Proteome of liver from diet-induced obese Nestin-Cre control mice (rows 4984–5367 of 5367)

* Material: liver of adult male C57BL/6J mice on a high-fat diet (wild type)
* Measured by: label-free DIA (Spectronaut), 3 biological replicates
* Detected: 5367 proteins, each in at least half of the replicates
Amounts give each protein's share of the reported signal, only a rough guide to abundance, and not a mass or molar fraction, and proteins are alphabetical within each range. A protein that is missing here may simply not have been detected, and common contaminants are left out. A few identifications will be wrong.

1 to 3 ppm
gene name	protein id	protein
0610012G03Rik	A0A0J9YTR2	RIKEN cDNA 0610012G03 gene
Abr	A0A571BG95	Isoform of Q5SSL4, Active breakpoint cluster region-related protein
Adap1	E9PY16	ArfGAP with dual PH domains 1
Adarb1	Q91ZS8	Double-stranded RNA-specific editase 1
Adck1	Q9D0L4	AarF domain-containing protein kinase 1
Agap1	A0A087WRF2	Isoform of Q8BXK8, Arf-GAP with GTPase, ANK repeat and PH domain-containing protein 1
Ahcyl2	Q68FL4	Putative adenosylhomocysteinase 3
Ahi1	Q8K3E5	Jouberin
Akt1	P31750	RAC-alpha serine/threonine-protein kinase
Aldoc	P05063	Fructose-bisphosphate aldolase C
Ankrd44	B2RXR6	Serine/threonine-protein phosphatase 6 regulatory ankyrin repeat subunit B
Ap1ar	A0A0G2JG85	Isoform of E9PYF7, Adaptor-related protein complex 1-associated regulatory protein
Apod	P51910	Apolipoprotein D
Arfgap3	Q9D8S3	ADP-ribosylation factor GTPase-activating protein 3
Arhgap12	Q8C0D4	Rho GTPase-activating protein 12
Arhgap21	Q6DFV3	Rho GTPase-activating protein 21
Atg2b	Q80XK6	Autophagy-related protein 2 homolog B
Atp2b2	Q9R0K7	Plasma membrane calcium-transporting ATPase 2
Atp2c1	Q80XR2	Calcium-transporting ATPase type 2C member 1
Atxn3	Q9CVD2	Ataxin-3
Bcas3	Q8CCN5	BCAS3 microtubule associated cell migration factor
Bcr	Q6PAJ1	Breakpoint cluster region protein
Becn1	O88597	Beclin-1
C1qb	P14106	Complement C1q subcomponent subunit B
C2cd5	Q7TPS5	C2 domain-containing protein 5
Ca14	Q9WVT6	Carbonic anhydrase 14
Capn5	O08688	Calpain-5
Ccdc177	Q3UHB8	Coiled-coil domain-containing protein 177
Ccdc43	Q9CR29	Coiled-coil domain-containing protein 43
Ccdc50	Q810U5	Coiled-coil domain-containing protein 50
Ccdc85c	E9Q6B2	Coiled-coil domain-containing protein 85C
Cdc123	Q8CII2	Translation initiation factor eIF2 assembly protein
Cdk14	O35495	Cyclin-dependent kinase 14
Cdkl5	Q3UTQ8	Cyclin-dependent kinase-like 5
Cep170b	Q80U49	Centrosomal protein of 170 kDa protein B
Cgrrf1	Q8BMJ7	Cell growth regulator with RING finger domain protein 1
Clic6	Q8BHB9	Chloride intracellular channel protein 6
Cmip	Q9D486	C-Maf-inducing protein
Cpeb3	Q7TN99	Cytoplasmic polyadenylation element-binding protein 3
Csnk1g3	A0A494BAP2	Isoform of Q8C4X2, Non-specific serine/threonine protein kinase
Cyp2c38	P56655	Cytochrome P450 2C38
Cystm1	Q8K353	Cysteine-rich and transmembrane domain-containing protein 1
Cyth1	Q9QX11	Cytohesin-1
Daglb	Q91WC9	Diacylglycerol lipase-beta
Dctn5	Q9QZB9	Dynactin subunit 5
Dcun1d3	Q8K0V2	DCN1-like protein 3
Dennd11	Q3UHG7	DENN domain-containing protein 11
Dgcr2	A0A0R4J1M6	Isoform of P98154, Integral membrane protein DGCR2/IDD
Dgkq	Q6P5E8	Diacylglycerol kinase theta
Dip2b	B2RQC7	Isoform of Q3UH60, DIP2 disco-interacting protein 2 homolog B (Drosophila)
Dlg4	Q62108	Disks large homolog 4
Dnajb6	O54946	DnaJ homolog subfamily B member 6
Dnajc10	Q9DC23	DnaJ homolog subfamily C member 10
Dnajc25	A2ALW5	DnaJ homolog subfamily C member 25
Dner	Q8JZM4	Delta and Notch-like epidermal growth factor-related receptor
Dock4	P59764	Dedicator of cytokinesis protein 4
Drap1	Q9D6N5	Dr1-associated corepressor
Eif2ak4	Q9QZ05	eIF-2-alpha kinase GCN2
Eml1	Q05BC3	Echinoderm microtubule-associated protein-like 1
Endod1	Q8C522	Endonuclease domain-containing 1 protein
Enpp5	Q9EQG7	Ectonucleotide pyrophosphatase/phosphodiesterase family member 5
Epb41l1	A2AUK5	Isoform of Q9Z2H5, FERM domain-containing protein
Epg5	Q80TA9	Ectopic P granules protein 5 homolog
Eps8	Q08509	Epidermal growth factor receptor kinase substrate 8
Fbln1	Q08879	Fibulin-1
Fgd3	O88842	FYVE, RhoGEF and PH domain-containing protein 3
Fhip1b	Q3U2I3	FHF complex subunit HOOK-interacting protein 1B
Fibp	Q9JI19	Acidic fibroblast growth factor intracellular-binding protein
Fyn	P39688	Tyrosine-protein kinase Fyn
Gdpd1	Q9CRY7	Lysophospholipase D GDPD1
Glmn	Q8BZM1	Glomulin
Gls	D3Z7P3	Glutaminase kidney isoform, mitochondrial
Gltp	Q9JL62	Glycolipid transfer protein
Gnpda2	Q9CRC9	Glucosamine-6-phosphate deaminase 2
Golm2	Q6P2L7	Protein GOLM2
Gria4	G5E863	Isoform of Q9Z2W8, Glutamate receptor
Gtf3c4	Q8BMQ2	General transcription factor 3C polypeptide 4
Gxylt1	Q3UHH8	Glucoside xylosyltransferase 1
Hectd4	E9Q2E4	HECT domain-containing protein
Hip1	Q8VD75	Huntingtin-interacting protein 1
Iftap	Q9CQI4	Intraflagellar transport-associated protein
Igfbp2	P47877	Insulin-like growth factor-binding protein 2
Ikbkb	O88351	Inhibitor of nuclear factor kappa-B kinase subunit beta
Iqsec2	Q5DU25	IQ motif and SEC7 domain-containing protein 2
Isyna1	Q9JHU9	Inositol-3-phosphate synthase 1
Jph2	Q9ET78	Junctophilin-2
Kcmf1	Q80UY2	E3 ubiquitin-protein ligase KCMF1
Khdrbs3	Q9R226	KH domain-containing, RNA-binding, signal transduction-associated protein 3
Llgl1	Q80Y17	Lethal(2) giant larvae protein homolog 1
Lnpk	Q7TQ95	Endoplasmic reticulum junction formation protein lunapark
Lrch3	Q8BVU0	DISP complex protein LRCH3
Luzp1	Q8R4U7	Leucine zipper protein 1
Lysmd1	Q9D0E3	LysM and putative peptidoglycan-binding domain-containing protein 1
Map4k4	A0A0A6YW53	Isoform of P97820, Mitogen-activated protein kinase kinase kinase kinase 4
Mapkapk3	Q3UMW7	MAP kinase-activated protein kinase 3
Mast3	Q3U214	Microtubule-associated serine/threonine-protein kinase 3
Mbd3	Q9Z2D8	Methyl-CpG-binding domain protein 3
Mdn1	A2ANY6	Midasin
Mepce	Q8K3A9	7SK snRNA methylphosphate capping enzyme
Mettl16	Q9CQG2	RNA N(6)-adenosine-methyltransferase METTL16
Mtmr2	Q9Z2D1	Phosphatidylinositol-3,5-bisphosphate 3-phosphatase MTMR2
Mtmr3	Q8K296	Phosphatidylinositol-3,5-bisphosphate 3-phosphatase MTMR3
Mtpap	Q9D0D3	Poly(A) RNA polymerase, mitochondrial
Mtss2	Q6P9S0	Protein MTSS 2
Mtx3	D3YTP3	Metaxin
Mxra8	Q9DBV4	Matrix remodeling-associated protein 8
Myo1g	Q5SUA5	Unconventional myosin-Ig
N4bp1	Q6A037	NEDD4-binding protein 1
Nap1l1	P28656	Nucleosome assembly protein 1-like 1
Ncan	P55066	Neurocan core protein
Ncor2	Q9WU42	Nuclear receptor corepressor 2
Nebl	Q9DC07	LIM zinc-binding domain-containing Nebulette
Necab1	Q8BG18	N-terminal EF-hand calcium-binding protein 1
Nenf	Q9CQ45	Neudesin
Nf2	P46662	Merlin
Nfxl1	E9Q8I7	RING-type domain-containing protein
Nhsl1	A0A140LIZ7	Isoform of Q8CAF4, NHS-like protein 1
Nt5m	Q8VCE6	5'(3')-deoxyribonucleotidase, mitochondrial
Oas3	Q8VI93	2'-5'-oligoadenylate synthase 3
Ogfod1	Q3U0K8	Prolyl 3-hydroxylase OGFOD1
Ogfrl1	Q8VE52	Opioid growth factor receptor-like protein 1
Ophn1	Q99J31	Oligophrenin-1
P2rx7	Q9Z1M0	P2X purinoceptor 7
Pald1	P70261	Paladin
Pals1	Q9JLB2	Protein PALS1
Pank2	Q7M753	Pantothenate kinase 2, mitochondrial
Parp14	Q2EMV9	Protein mono-ADP-ribosyltransferase PARP14
Pars2	Q8CFI5	Probable proline--tRNA ligase, mitochondrial
Pcyox1l	Q8C7K6	Prenylcysteine oxidase 1-like
Pdk4	O70571	[Pyruvate dehydrogenase (acetyl-transferring)] kinase isozyme 4, mitochondrial
Phldb1	Q6PDH0	Pleckstrin homology-like domain family B member 1
Pik3cd	O35904	Phosphatidylinositol 4,5-bisphosphate 3-kinase catalytic subunit delta isoform
Pik3r2	O08908	Phosphatidylinositol 3-kinase regulatory subunit beta
Pja1	O55176	E3 ubiquitin-protein ligase Praja-1
Pla2g7	Q60963	Platelet-activating factor acetylhydrolase
Plcb4	Q91UZ1	1-phosphatidylinositol 4,5-bisphosphate phosphodiesterase
Pld1	Q9Z280	Phospholipase D1
Plekha6	Q7TQG1	Pleckstrin homology domain-containing family A member 6
Plekha7	Q3UIL6	Pleckstrin homology domain-containing family A member 7
Plekhg1	A0A5F8MPP0	Pleckstrin homology domain-containing, family G (with RhoGef domain) member 1
Plxna2	P70207	Plexin-A2
Postn	Q62009	Periostin
Ppcdc	Q8BZB2	Phosphopantothenoylcysteine decarboxylase
Ppp1r9a	H3BJD6	Protein phosphatase 1, regulatory subunit 9A
Ppp4r4	Q8C0Y0	Serine/threonine-protein phosphatase 4 regulatory subunit 4
Prickle2	Q80Y24	Prickle-like protein 2
Prkag2	Q91WG5	5'-AMP-activated protein kinase subunit gamma-2
Prkca	Q4VA93	Isoform of P20444, Protein kinase C
Prrc2b	F8WHT3	Isoform of Q7TPM1, BAT2_N domain-containing protein
Ptprf	A2A8L5	Receptor-type tyrosine-protein phosphatase F
Pycr2	Q922Q4	Pyrroline-5-carboxylate reductase 2
Qrsl1	Q9CZN8	Glutamyl-tRNA(Gln) amidotransferase subunit A, mitochondrial
Rab23	P35288	Ras-related protein Rab-23
Rab35	Q6PHN9	Ras-related protein Rab-35
Rapgef6	A0A5F8MPT3	Isoform of Q5NCJ1, Rap guanine nucleotide exchange factor (GEF) 6
Rbsn	Q80Y56	Rabenosyn-5
Rgp1	Q8BHT7	RAB6A-GEF complex partner protein 2
Rgs10	Q9CQE5	Regulator of G-protein signaling 10
Rilpl1	Q9JJC6	RILP-like protein 1
Rogdi	Q3TDK6	Protein rogdi homolog
Rp2	Q9EPK2	Protein XRP2
Rpap1	Q80TE0	RNA polymerase II-associated protein 1
Rps6ka5	Q8C050	Ribosomal protein S6 kinase alpha-5
Rrp1	P56183	Ribosomal RNA processing protein 1 homolog A
Rrp9	Q91WM3	U3 small nucleolar RNA-interacting protein 2
Rtkn	Q8C6B2	Rhotekin
S100a16	Q9D708	Protein S100-A16
Scaper	B2RXS3	Isoform of F8VQ70, U1-type domain-containing protein
Scd2	P13011	Stearoyl-CoA desaturase 2
Sdcbp	O08992	Syntenin-1
Sec31b	Q3TZ89	Protein transport protein Sec31B
Senp8	Q9D2Z4	Sentrin-specific protease 8
Serf1/Serf2	O88892	Small EDRK-rich factor 1
Serpine2	Q07235	Glia-derived nexin
Slc12a7	Q9WVL3	Solute carrier family 12 member 7
Slc14a1	Q8VHL0	Urea transporter 1
Slc20a2	Q80UP8	Sodium-dependent phosphate transporter 2
Slc22a23	Q3UHH2	Solute carrier family 22 member 23
Slc43a2	Q8CGA3	Large neutral amino acids transporter small subunit 4
Slc7a8	Q9QXW9	Large neutral amino acids transporter small subunit 2
Smad1	P70340	Mothers against decapentaplegic homolog 1
Smarcal1	Q8BJL0	SWI/SNF-related matrix-associated actin-dependent regulator of chromatin subfamily A-like protein 1
Smcr8	Q3UMB5	Guanine nucleotide exchange protein SMCR8
Smyd2	Q8R5A0	N-lysine methyltransferase SMYD2
Snx19	Q6P4T1	Sorting nexin-19
Sos2	Q02384	Son of sevenless homolog 2
Specc1l	Q2KN98	Cytospin-A
Spout1	Q3UHX9	28S rRNA (uridine-N(3))-methyltransferase
Ssbp2	Q9CYZ8	Single-stranded DNA-binding protein 2
Strbp	Q91WM1	Spermatid perinuclear RNA-binding protein
Stxbp6	Q8R3T5	Syntaxin-binding protein 6
Sult5a1	Q3UQP7	Isoform of Q91X36, Sulfotransferase
Sun1	Q9D666	SUN domain-containing protein 1
Synpo	Q8CC35	Synaptopodin
Synrg	Q5SV85	Synergin gamma
Syt3	O35681	Synaptotagmin-3
Szt2	A2A9C3	KICSTOR complex protein SZT2
Tbc1d5	Q80XQ2	TBC1 domain family member 5
Tbck	Q8BM85	TBC domain-containing protein kinase-like protein
Tecpr2	Q3UH45	Tectonin beta-propeller repeat-containing 2
Tgfbr1	Q64729	TGF-beta receptor type-1
Them6	Q80ZW2	Protein THEM6
Thumpd1	Q99J36	THUMP domain-containing protein 1
Tiam1	Q60610	Rho guanine nucleotide exchange factor TIAM1
Tiam2	Q6ZPF3	Rho guanine nucleotide exchange factor TIAM2
Tma16	Q9CR02	Translation machinery-associated protein 16
Tmem263	Q9DAM7	Transmembrane protein 263
Tnrc6b	Q8BKI2	Trinucleotide repeat-containing gene 6B protein
Tomm40l	Q9CZR3	Mitochondrial import receptor subunit TOM40B
Tph2	Q8CGV2	Tryptophan 5-hydroxylase 2
Trip10	Q8CJ53	Cdc42-interacting protein 4
Trmt1l	A2RSY6	tRNA (guanine(27)-N(2))-dimethyltransferase
Ttc9b	Q9D6E4	Tetratricopeptide repeat protein 9B
Ttpal	Q9D3D0	Alpha-tocopherol transfer protein-like
Txlna	Q6PAM1	Alpha-taxilin
Txnl4a	P83877	Thioredoxin-like protein 4A
Ubxn7	Q6P5G6	UBX domain-containing protein 7
Uqcc1	Q9CWU6	Ubiquinol-cytochrome c reductase complex assembly factor 1
Usp20	Q8C6M1	Ubiquitin carboxyl-terminal hydrolase 20
Usp6nl	Q80XC3	USP6 N-terminal-like protein
Vamp4	O70480	Vesicle-associated membrane protein 4
Vps33b	P59016	Vacuolar protein sorting-associated protein 33B
Vps50	Q8CI71	Syndetin
Vps52	Q8C754	Vacuolar protein sorting-associated protein 52 homolog
Vti1a	O89116	Vesicle transport through interaction with t-SNAREs homolog 1A
Wapl	Q65Z40	Wings apart-like protein homolog
Wsb2	O54929	WD repeat and SOCS box-containing protein 2
Zbtb16	Q3UQ17	Zinc finger and BTB domain-containing 16
Zc3h7b	F8VPP8	Zinc finger CCCH type-containing 7B
Zdhhc17	Q80TN5	Palmitoyltransferase ZDHHC17
Zer1	Q80ZJ6	Protein zer-1 homolog
Zfyve19	Q9DAZ9	Abscission/NoCut checkpoint regulator
Zscan26	Q5RJ54	Zinc finger and SCAN domain-containing protein 26
Zwint	Q9CQU5	Outer kinetochore KNL1 complex subunit ZWINT

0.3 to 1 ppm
symbol	accession	description
5730455P16Rik	Q9CYI0	Protein Njmu-R1
Ablim2	E9Q4K0	Isoform of Q8BL65, Actin-binding LIM protein 2
Acan	Q61282	Aggrecan core protein
Adam22	Q9R1V6	Disintegrin and metalloproteinase domain-containing protein 22
Akap12	Q9WTQ5	A-kinase anchor protein 12
Akap8l	Q9R0L7	A-kinase anchor protein 8-like
Ampd3	O08739	AMP deaminase 3
Anapc7	Q9WVM3	Anaphase-promoting complex subunit 7
Ankh	Q9JHZ2	Mineralization regulator ANKH
Anks1b	Q8BIZ1	Ankyrin repeat and sterile alpha motif domain-containing protein 1B
Arhgap26	Q6ZQ82	Rho GTPase-activating protein 26
Arhgap32	Q811P8	Rho GTPase-activating protein 32
Arhgef17	Q80U35	Rho guanine nucleotide exchange factor 17
Atg14	Q8CDJ3	Beclin 1-associated autophagy-related key regulator
Bag4	Q8CI61	BAG family molecular chaperone regulator 4
Borcs6	Q9D6W8	BLOC-1-related complex subunit 6
C1qa	P98086	Complement C1q subcomponent subunit A
C9orf72	Q6DFW0	Guanine nucleotide exchange factor C9orf72 homolog
Calcoco1	Q8CGU1	Calcium-binding and coiled-coil domain-containing protein 1
Camsap1	A2AHC3	Calmodulin-regulated spectrin-associated protein 1
Cdr2l	A2A6T1	Cerebellar degeneration-related protein 2-like
Cep97	Q9CZ62	Centrosomal protein of 97 kDa
Champ1	Q8K327	Chromosome alignment-maintaining phosphoprotein 1
Cibar1	Q8BP22	CBY1-interacting BAR domain-containing protein 1
Clcn3	P51791	H(+)/Cl(-) exchange transporter 3
Dab2ip	Q3UHC7	Disabled homolog 2-interacting protein
Dcp1a	Q91YD3	mRNA-decapping enzyme 1A
Dhps	Q3TXU5	Deoxyhypusine synthase
Dlg2	Q91XM9	Disks large homolog 2
Dmap1	Q9JI44	DNA methyltransferase 1-associated protein 1
Dnajc12	Q9R022	DnaJ homolog subfamily C member 12
Dop1b	Q3UHQ6	Protein DOP1B
Efna1	P52793	Ephrin-A1
Elmo2	Q8BHL5	Engulfment and cell motility protein 2
Emb	P21995	Embigin
Entpd6	Q3U0P5	Ectonucleoside triphosphate diphosphohydrolase 6
Eri3	Q8C460	ERI1 exoribonuclease 3
Ero1b	Q8R2E9	ERO1-like protein beta
Etv6	P97360	Transcription factor ETV6
Fam20b	Q8VCS3	Glycosaminoglycan xylosylkinase
Fbxo7	Q3U7U3	F-box only protein 7
Fmnl1	Q9JL26	Formin-like protein 1
Fryl	F8VQ05	FRY-like transcription coactivator
Gab1	Q9QYY0	GRB2-associated-binding protein 1
Gmpr	Q9DCZ1	GMP reductase 1
Gramd4	Q8CB44	GRAM domain-containing protein 4
Gsdme	Q9Z2D3	Gasdermin-E
Hace1	Q3U0D9	E3 ubiquitin-protein ligase HACE1
Hmg20a	Q9DC33	High mobility group protein 20A
Ift22	Q9DAI2	Intraflagellar transport protein 22 homolog
Irs2	P81122	Insulin receptor substrate 2
Kcnn3	P58391	Small conductance calcium-activated potassium channel protein 3
Kdelr2	Q9CQM2	ER lumen protein-retaining receptor 2
Lpcat2	Q8BYI6	Lysophosphatidylcholine acyltransferase 2
Lrch1	P62046	Leucine-rich repeat and calponin homology domain-containing protein 1
Lrig1	P70193	Leucine-rich repeats and immunoglobulin-like domains protein 1
Lsm14a	F6X2V9	Isoform of Q8K2F8, DFDF domain-containing protein
Lztfl1	Q9JHQ5	Leucine zipper transcription factor-like protein 1
Maged1	Q9QYH6	Melanoma-associated antigen D1
Mib2	Q8R516	E3 ubiquitin-protein ligase MIB2
Mief1	Q8BGV8	Mitochondrial dynamics protein MID51
Mrtfa	Q8K4J6	Myocardin-related transcription factor A
Ncor1	E9Q2B2	Isoform of Q60974, Nuclear receptor corepressor 1
Nelfe	P19426	Negative elongation factor E
Nle1	Q8VEJ4	Notchless protein homolog 1
Nnt	Q61941	NAD(P) transhydrogenase, mitochondrial
Noct	O35710	Nocturnin
Npdc1	Q64322	Neural proliferation differentiation and control protein 1
Nrbf2	Q8VCQ3	Nuclear receptor-binding factor 2
Nt5dc3	Q3UHB1	5'-nucleotidase domain-containing protein 3
Nucks1	Q80XU3	Nuclear ubiquitous casein and cyclin-dependent kinase substrate 1
Papln	Q9EPX2	Papilin
Paqr7	Q80ZE4	Membrane progestin receptor alpha
Pcdhgc3	Q91XX1	Protocadherin gamma C3
Pde1a	Q61481	Dual specificity calcium/calmodulin-dependent 3',5'-cyclic nucleotide phosphodiesterase 1A
Pfdn5	Q9WU28	Prefoldin subunit 5
Phaf1	Q922R1	Phagosome assembly factor 1
Phip	Q8VDD9	PH-interacting protein
Plcb1	Q9Z1B3	1-phosphatidylinositol 4,5-bisphosphate phosphodiesterase beta-1
Plekhb1	Q9QYE9	Pleckstrin homology domain-containing family B member 1
Ptprn	Q60673	Receptor-type tyrosine-protein phosphatase-like N
Pwp2	Q8BU03	Periodic tryptophan protein 2 homolog
Rabl6	Q5U3K5	Rab-like protein 6
Rap1gap	A2ALS5	Rap1 GTPase-activating protein 1
Rapgef1	A0A5F8MPI9	Isoform of Q3UHC1, Rap guanine nucleotide exchange factor (GEF) 1
Ripor1	Q68FE6	Rho family-interacting cell polarization regulator 1
Rnf157	Q3TEL6	E3 ubiquitin ligase Rnf157
Rnf20	Q5DTM8	E3 ubiquitin-protein ligase BRE1A
Rprd1a	Q8VDS4	Regulation of nuclear pre-mRNA domain-containing protein 1A
Rwdd1	Q9CQK7	RWD domain-containing protein 1
Samd4a	Q8CBY1	Protein Smaug homolog 1
Sema4b	Q62179	Semaphorin-4B
Senp7	Q8BUH8	Sentrin-specific protease 7
Serinc1	Q9QZI8	Serine incorporator 1
Serpinb1b	Q8VHP7	Leukocyte elastase inhibitor B
Sfr1	Q8BP27	Swi5-dependent recombination DNA repair protein 1 homolog
Sgip1	Q8VD37	SH3-containing GRB2-like protein 3-interacting protein 1
Sh2b1	Q91ZM2	SH2B adapter protein 1
Sh3kbp1	Q8R550	SH3 domain-containing kinase-binding protein 1
Slc22a4	Q9Z306	Solute carrier family 22 member 4
Slc39a6	Q8C145	Zinc transporter ZIP6
Snx30	Q8CE50	Sorting nexin-30
Spag7	Q7TNE3	Sperm-associated antigen 7
Spty2d1	Q68FG3	Protein SPT2 homolog
Srrm1	Q52KI8	Serine/arginine repetitive matrix protein 1
Stxbp5	Q8K400	Syntaxin-binding protein 5
Sytl4	Q9R0Q1	Synaptotagmin-like protein 4
Tbc1d10b	Q8BHL3	TBC1 domain family member 10B
Tbce	Q8CIV8	Tubulin-specific chaperone E
Tmem102	Q3UPR7	Transmembrane protein 102
Tmem126b	Q9D1R1	Complex I assembly factor TMEM126B, mitochondrial
Tmem132e	Q6IEE6	Transmembrane protein 132E
Tmem9	Q9CR23	Proton-transporting V-type ATPase complex assembly regulator TMEM9
Tmub1	Q9JMG3	Transmembrane and ubiquitin-like domain-containing protein 1
Toe1	Q9D2E2	Target of EGR1 protein 1
Tpd52l1	O54818	Tumor protein D53
Trio	Q0KL02	Triple functional domain protein
Trmt10a	A0A0R4J205	Isoform of Q8C1Z8, RNA (guanine-9-)-methyltransferase domain-containing protein 2
Ttc5	Q99LG4	Tetratricopeptide repeat protein 5
Ubtd2	Q6PGH0	Ubiquitin domain-containing protein 2
Uprt	B1AVZ0	Uracil phosphoribosyltransferase homolog
Usp45	Q8K387	Ubiquitin carboxyl-terminal hydrolase 45
Usp46	P62069	Ubiquitin carboxyl-terminal hydrolase 46
Vps54	Q5SPW0	Vacuolar protein sorting-associated protein 54
Zfand2b	Q91X58	AN1-type zinc finger protein 2B
Zfhx3	Q61329	Zinc finger homeobox protein 3
Zfp37	P17141	Zinc finger protein 37

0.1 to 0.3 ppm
gene	accession	description
Cops7b	Q8BV13	COP9 signalosome complex subunit 7b
Crppa	Q5RJG7	D-ribitol-5-phosphate cytidylyltransferase
Dmwd	Q08274	Dystrophia myotonica WD repeat-containing protein
Dop1a	Q8BL99	Protein DOP1A
Dvl1	P51141	Segment polarity protein dishevelled homolog DVL-1
Gpsm1	Q6IR34	G-protein-signaling modulator 1
Ipo13	Q8K0C1	Importin-13
Kit	P05532	Mast/stem cell growth factor receptor Kit
Mark1	Q8VHJ5	Serine/threonine-protein kinase MARK1
Msr1	P30204	Macrophage scavenger receptor types I and II
Ndel1	Q9ERR1	Nuclear distribution protein nudE-like 1
Plch2	A2AP18	1-phosphatidylinositol 4,5-bisphosphate phosphodiesterase eta-2
Pogz	Q8BZH4	Pogo transposable element with ZNF domain
Ppp1r16a	Q923M0	Protein phosphatase 1 regulatory subunit 16A
Ppp1r9b	Q6R891	Neurabin-2
Ppp2r5b	Q6PD28	Serine/threonine-protein phosphatase 2A 56 kDa regulatory subunit beta isoform
Ranbp9	P69566	Ran-binding protein 9
Rb1cc1	Q9ESK9	RB1-inducible coiled-coil protein 1
Ugt8	Q64676	2-hydroxyacylsphingosine 1-beta-galactosyltransferase
Usp11	Q99K46	Ubiquitin carboxyl-terminal hydrolase 11
Usp12	Q9D9M2	Ubiquitin carboxyl-terminal hydrolase 12

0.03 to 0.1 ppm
gene	accession	protein
Fmo3	P97501	Flavin-containing monooxygenase 3

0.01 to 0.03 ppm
gene name	accession	protein
Ggps1	Q9WTN0	Geranylgeranyl pyrophosphate synthase